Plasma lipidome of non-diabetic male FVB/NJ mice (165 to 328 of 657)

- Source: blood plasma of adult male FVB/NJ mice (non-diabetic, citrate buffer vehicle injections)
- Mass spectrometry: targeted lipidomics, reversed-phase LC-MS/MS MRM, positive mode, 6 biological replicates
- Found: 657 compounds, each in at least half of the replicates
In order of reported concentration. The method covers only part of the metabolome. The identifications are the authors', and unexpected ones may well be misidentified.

- PC 17:0_18:1
- FA 20:3
- TG 22:6_32:1
- LPE 20:4
- CE 17:1
- PC O-16:0_22:6
- PC 33:1
- CE 18:2;O
- PC P-16:0/20:4
- LPE 18:2
- PC 16:0;Me_18:2
- PC 16:1_22:6
- TG O-36:1_18:1
- SM 18:1;O2/18:0 or SM 16:1;O2/20:0
- FA 22:5
- PC 17:0_22:6
- PC 16:1_20:4
- HexCer 18:1;O2/22:0
- PI 18:1_18:2
- CE 14:0
- SM 18:2;O2/24:0
- TG 51:1
- LPC 20:1
- PE 18:1_22:6
- LPC 17:0
- DG 18:2_20:4
- PC 20:0_20:4
- PI 16:0_20:3
- CE 20:4;O
- SM 17:1;O2/16:0
- SM 17:1;O2/24:1
- PE P-16:0/20:4
- PC O-18:0_18:2
- DG 18:1_18:3
- FA 15:0
- PE P-18:0/20:4
- TG 50:0
- PC P-16:0/22:6
- LPC O-16:0
- TG O-34:0_18:1
- TG 49:1
- PC O-16:0/16:0
- PI 18:0_20:2
- PE 18:1_18:2
- DG 18:1_20:3
- DG 16:0_22:6
- FA 18:3
- LPE 18:1
- TG 20:5_36:2
- SM 18:1;O2/20:0 or SM 16:1;O2/22:0
- LPC 22:5
- PC O-18:0/22:6
- TG 18:1_36:0
- PE O-18:0/20:4
- PI 16:0;Me_20:4 or PI 17:0_20:4
- PC 32:2
- TG 22:6_32:0
- PI 18:0_22:5
- PI 34:1
- PC O-18:0/20:4
- PI 38:6
- PE P-20:0/22:6
- PC 17:1_18:2
- DG 16:1_18:1
- TG 20:4_32:1
- PE P-18:1/22:6
- TG O-36:1_16:0
- FA 17:1
- LPC 15:0
- DG 18:1_22:5
- LPC 16:0;Me or LPC 17:0
- DG 16:0_16:0
- PC 38:4
- PC O-40:7
- SM 16:1;O2/23:0 or SM 17:1;O2/22:0
- PC P-16:0/18:2
- FA 22:4
- DG 18:0_20:4
- FA 20:2
- TG O-34:1_18:1
- PC 16:0;Me_20:4
- CE 22:4
- CE 20:2
- PC P-18:0/22:6
- SM 40:3;O2
- PC 18:0_22:5
- PC 42:7
- HexCer 18:1;O2/24:1
- FA 20:5
- PC 14:0_16:0
- PC 15:0_20:4
- CE 17:0
- PE P-16:0/18:2
- LPC 20:2
- PE P-18:0/18:2
- PC 42:10
- SM 36:2;O2
- PE P-20:0/20:4
- LPC 18:3
- Cer 18:1;O2/22:0
- LPI 18:2
- DG 16:0_20:4
- PC 38:7
- TG O-36:0_16:0
- SM 18:2;O2/23:0
- SM 18:0;O2/16:0
- PI 18:0_22:4
- DG 18:1_20:5
- Cer 18:1;O2/24:0
- Cer 18:1;O2/24:1
- SM 18:2;O2/20:0
- TG O-32:0_18:1
- PC 15:0_22:6
- PE P-18:1/20:4
- PC O-18:1_18:2
- PE 18:0_18:1
- LPC 17:1
- LPC O-18:1
- PE 16:0_18:1
- PC O-18:0/18:1
- PC 40:7
- PC 18:0_22:4
- PC 15:0_20:3
- TG O-36:2_18:1
- TG O-34:1_16:0
- PC P-38:5
- CE 20:1
- SPBP 18:1;O2
- HexCer 18:1;O2/24:0
- PC 16:0;Me_22:6
- LPC 16:0;Me
- PE O-18:0/22:5
- PI 20:0_20:4
- PE 18:0_20:3
- SM 42:4;O2
- LPC 20:5
- PC P-18:0/20:4
- PC O-32:1
- LPC O-18:0
- PC P-42:5
- LPC 24:0
- PE P-18:1/18:2
- PE O-16:0/20:4
- TG O-36:2_16:0
- LPC 22:0
- PE O-38:5
- PC P-16:0/18:1
- PC O-42:8
- PC 33:0
- PC 16:0;Me_18:1
- TG 51:0
- PE 18:1_18:1
- PC 14:0_20:4
- PC P-16:0/16:0
- FA 14:0
- SM 18:1;O2/14:0 or SM 16:1;O2/16:0
- PE O-16:0/18:2
- DG 16:0_16:1
- PC O-18:1_18:1
- PE P-20:0/18:2
- LPC O-20:0
- PI 16:0;Me_18:2 or PI 17:0_18:2
- PE P-16:0/22:5
- PC 18:2_20:5